Proteins of whole fourth-instar Aedes aegypti larvae (untreated controls) (rows 1–214 of 859)

Whole fourth-instar larvae of the Rockefeller laboratory strain of the yellow fever mosquito Aedes aegypti were kept in distilled water with food for 24 hours and then analysed by label-free mass spectrometry. They served as untreated controls in a study of how larvae and adult females respond to hemin, the oxidised form of heme that blood-feeding insects release when they digest blood. Heme is a strong pro-oxidant, so these larvae show the baseline proteome before any such stress.

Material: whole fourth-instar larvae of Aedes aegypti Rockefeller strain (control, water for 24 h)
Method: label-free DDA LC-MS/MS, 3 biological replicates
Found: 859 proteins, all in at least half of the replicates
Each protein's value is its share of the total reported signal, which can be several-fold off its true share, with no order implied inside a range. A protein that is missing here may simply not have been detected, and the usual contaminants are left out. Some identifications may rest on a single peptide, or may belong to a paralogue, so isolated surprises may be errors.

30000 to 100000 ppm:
110677065 (Cuticle protein); A0A1S4FZ85 (Pupal cuticle protein, putative).

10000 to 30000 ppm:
110677732 (larval cuticle protein A3A); 110678229 (Histone H4); 23687432 (fibrous sheath CABYR-binding protein isoform X1); 23687516 (Elongation factor 1-alpha); 5567329 (probable fatty acid-binding protein); 5574853 (flexible cuticle protein 12); 5574855 (Uncharacterized protein); 5575914 (ATP synthase subunit alpha); 5577610 (Uncharacterized protein); 5577893 (Catalase); 5577999 (ATP synthase subunit beta).

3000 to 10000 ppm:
110674341 (DM5 domain-containing protein); 110674346 (DM5 domain-containing protein); 110675466 (Uncharacterized protein); 110678734 (Heat shock cognate 70); 110680223 (heat shock 70 kDa protein cognate 3); 5563729 (Aldehyde dehydrogenase domain-containing protein); 5565111 (Uncharacterized protein); 5565266 (RRM domain-containing protein); 5565441 (Protein disulfide-isomerase); 5565629 (Pyruvate kinase); 5565839 (60S acidic ribosomal protein P1); 5566735 (Uncharacterized protein); 5566929 (Uncharacterized protein); 5566931 (Uncharacterized protein); 5567446 (Gelsolin precursor); 5568078 (ATP synthase subunit); 5568633 (peroxisomal multifunctional enzyme type 2 isoform X1); 5569333 (short/branched chain specific acyl-CoA dehydrogenase, mitochondrial); 5569529 (60S ribosomal protein L9); 5569800 (cuticle protein 2); 5570233 (Malate dehydrogenase); 5570276 (Citrate hydro-lyase); 5570509 (Protein disulfide-isomerase); 5570818 (Vitellogenin domain-containing protein); 5571664 (2-phospho-D-glycerate hydro-lyase); 5571812 (Uncharacterized protein); 5571813 (Uncharacterized protein); 5571832 (actin, muscle); 5572075 (Secreted protein); 5572249 (Uncharacterized protein).
5572420 (Uncharacterized protein); 5572681 (apolipophorins); 5573031 (Uncharacterized protein); 5573132 (chitinase-like protein Idgf4); 5573152 (Protein serine/threonine kinase, putative); 5573217 (40S ribosomal protein S12); 5573917 (Uncharacterized protein); 5573974 (60S acidic ribosomal protein P0); 5574451 (Hexamerin 2 beta); 5575278 (Glutathione transferase); 5575718 (V-type proton ATPase subunit E); 5575766 (Uncharacterized protein); 5575790 (Sodium/potassium-transporting ATPase subunit alpha); 5576170 (Nucleoside diphosphate kinase); 5576677 (SCP2 domain-containing protein); 5577568 (Peptidyl-prolyl cis-trans isomerase); 5577598 (Uncharacterized protein); 5577604 (Uncharacterized protein); 5577609 (Uncharacterized protein); 5579795 (Actin depolymerizing factor); 5579954 (ML domain-containing protein); 5580166 (Triosephosphate isomerase); 5580221 (Serine-type enodpeptidase); AaeL_AAEL000068 (40S ribosomal protein S25); AaeL_AAEL012697 (AAEL012697-PA); GDH (Glutamate dehydrogenase (NAD(P)(+))); Q16JE9 (Profilin); Q5D0W4 (40S ribosomal protein S6); SCP-2 (Sterol carrier protein 2); VATB (Vacuolar proton pump subunit B).

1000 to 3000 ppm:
110675149 (Uncharacterized protein); 110675493 (60S ribosomal protein L28); 110675722 (Uncharacterized protein); 110676045 (40S ribosomal protein S27); 110676232 (40S ribosomal protein S4); 110676303 (Uncharacterized protein); 110677952 (Isocitrate dehydrogenase); 110678056 (Aldehyde dehydrogenase (NAD(+))); 110680500 (3-hydroxyisobutyryl-CoA hydrolase, mitochondrial); 110681189 (Thioredoxin domain-containing protein); 23687573 (Cysteine proteinase); 5564056 (Gamma-cystathionase); 5564118 (1,5-anhydro-D-fructose reductase); 5564226 (40S ribosomal protein S17); 5564516 (ATP synthase F1 subunit epsilon); 5564542 (Peptidylprolyl isomerase); 5564798 (ATP synthase subunit d, mitochondrial); 5565156 (Uncharacterized protein); 5565544 (ADP/ATP translocase).
5565701 (Cytochrome c oxidase polypeptide Va); 5565921 (Alpha-1,4 glucan phosphorylase); 5566079 (Small ubiquitin-related modifier); 5566092 (Cytochrome c oxidase subunit 4); 5566099 (Spectrin); 5566110 (Uncharacterized protein); 5566119 (V-type proton ATPase subunit C); 5566225 (DUF3421 domain-containing protein); 5566259 (Prophenoloxidase); 5566267 (EF-hand domain-containing protein); 5566298 (Isocitrate dehydrogenase); 5566417 (Uncharacterized protein); 5566734 (Uncharacterized protein); 5566772 (60S ribosomal protein L35); 5566809 (myosin heavy chain, muscle); 5566930 (Uncharacterized protein); 5567015 (Alpha-mannosidase); 5567139 (Uncharacterized protein); 5567235 (Uncharacterized protein).
5567447 (Gelsolin precursor); 5567839 (Calreticulin); 5567848 (60S ribosomal protein L8); 5567924 (Trypsin-beta, putative); 5567926 (Uncharacterized protein); 5568355 (glutathione transferase); 5568364 (Uncharacterized protein); 5568889 (Uncharacterized protein); 5569074 (NADH dehydrogenase [ubiquinone] iron-sulfur protein 6, mitochondrial); 5569469 (Uncharacterized protein); 5569610 (Uncharacterized protein); 5569611 (Uncharacterized protein); 5569806 (Uncharacterized protein); 5569826 (CRAL-TRIO domain-containing protein); 5569937 (Hexamerin 2 beta); 5570139 (40S ribosomal protein S8); 5570205 (Fumarate hydratase); 5570230 (Ketoreductase domain-containing protein); 5570244 (60S ribosomal protein L6).
5570455 (Adenosylhomocysteinase); 5570505 (Myosin heavy chain, nonmuscle or smooth muscle); 5571045 (Uncharacterized protein); 5571084 (Uncharacterized protein); 5571397 (aldehyde dehydrogenase (NAD(+))); 5571685 (Uncharacterized protein); 5571735 (cytochrome c oxidase subunit 6C-2); 5571996 (DM5 domain-containing protein); 5572090 (40S ribosomal protein S7); 5572213 (Endoribonuclease); 5572284 (40S ribosomal protein S9); 5572365 (40S ribosomal protein S18); 5572412 (Uncharacterized protein); 5572644 (voltage-dependent anion-selective channel-like); 5572673 (Aldehyde dehydrogenase); 5572725 (60S ribosomal protein L4); 5572836 (Protein disulfide-isomerase); 5572923 (Enoyl-CoA hydratase); 5572968 (40S ribosomal protein S2).
5573103 (Beta-ureidopropionase); 5573170 (Protein serine/threonine kinase, putative); 5573778 (Staphylococcal nuclease domain-containing protein); 5573827 (40S ribosomal protein S19); 5573830 (Mitochondrial ATP synthase F chain); 5573912 (Cuticle protein, putative); 5573923 (Uncharacterized protein); 5573968 (ATP synthase subunit O, mitochondrial); 5574259 (Uncharacterized protein); 5574348 (AAEL002350-PA); 5574403 (Polyol dehydrogenase); 5574648 (elongation factor 1-gamma); 5574783 (high mobility group protein D); 5574844 (60S ribosomal protein L14); 5574953 (VWFA domain-containing protein); 5575174 (Uncharacterized protein); 5575238 (Heat shock protein 83); 5575242 (nascent polypeptide-associated complex subunit alpha); 5575351 (Serine protease).
5575605 (Uncharacterized protein); 5575706 (L-lactate dehydrogenase); 5576054 (Prohibitin); 5576082 (proliferation-associated protein 2G4); 5576501 (NADH-ubiquinone oxidoreductase 75 kDa subunit, mitochondrial); 5576532 (Aspartate aminotransferase); 5576555 (Proton-translocating NAD(P)(+) transhydrogenase); 5576653 (40S ribosomal protein S23); 5576744 (Ribosomal protein L19); 5576841 (endoplasmin); 5577478 (Ribosomal protein); 5577643 (Uncharacterized protein); 5577717 (Lethal(2)essential for life protein, l2efl); 5577996 (60S ribosomal protein L32); 5578130 (Uncharacterized protein); 5578382 (thymosin beta); 5578532 (Electron transfer flavoprotein subunit alpha); 5578864 (Putative translation initiation inhibitor UK114/IBM1); 5578897 (Aminopeptidase).
5578900 (3-hydroxyisobutyrate dehydrogenase); 5578926 (Acetyl-CoA deacylase); 5578927 (nucleoplasmin-like protein); 5578955 (Serine Protease Inhibitor (serpin) likely cleavage at I/S. Transcript A); 5579049 (Hexamerin 2 beta); 5579417 (Transferrin); 5579919 (60S ribosomal protein L18a); 5580259 (60S ribosomal protein L7); 5580315 (Aconitate hydratase, mitochondrial); A0A6I8TMQ9 (Cystatin); AaeL_AAEL006912 (AAEL006912-PA); AaeL_AAEL011587 (60S ribosomal protein L27); GALE8B_b (Galectin); ProPO1 (Prophenoloxidase).

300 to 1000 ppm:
110681315 (Superoxide dismutase); 23687713 (larval/pupal cuticle protein H1C); 5564509 (ATP-citrate synthase); 5564878 (cytochrome c-2); 5565612 (GILT-like protein 1 isoform X1); 5566824 (PDZ and LIM domain protein Zasp); 5570432 (60S ribosomal protein L24); 5572456 (Uncharacterized protein); 5574529 (N-acyl-aliphatic-L-amino acid amidohydrolase); 5575085 (Transferrin-like domain-containing protein); 5579192 (Uncharacterized protein); 5580329 (Small ribosomal subunit protein RACK1).
AaeL_AAEL008697 (AAEL008697-PA).

Cuticle proteins rank at the very top, alongside ATP synthase alpha and beta subunits, elongation factor 1-alpha, histone H4 and catalase. This reflects a growing larva that is building its exoskeleton and running active energy metabolism. Hexamerin 2 beta and apolipophorins, which are haemolymph storage and lipid-transport proteins typical of feeding larvae, also appear among the abundant rows.